**PA3310 (Phosphoethanolamine--lipid A transferase) in Pseudomonas aeruginosa**

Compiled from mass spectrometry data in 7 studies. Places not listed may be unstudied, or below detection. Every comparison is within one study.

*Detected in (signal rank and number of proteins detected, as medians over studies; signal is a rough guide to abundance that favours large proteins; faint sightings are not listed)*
• cultured cells (Pseudomonas aeruginosa with Pseudomonas phage WCHPA-P1): rank 1500 of 3400 (1 study)
• cultured cells (Pseudomonas aeruginosa with Pseudomonas phage phiKZ): rank 1500 of 3000 (2 studies)
• cultured cells: rank 1900 of 3800 (4 studies, 1500 to 2800)

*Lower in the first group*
• oxaborole-resistant mutant 7 vs wild type [Pseudomonas aeruginosa cultured in LB medium to early stationary phase]: quantified only in Wild type (n=4)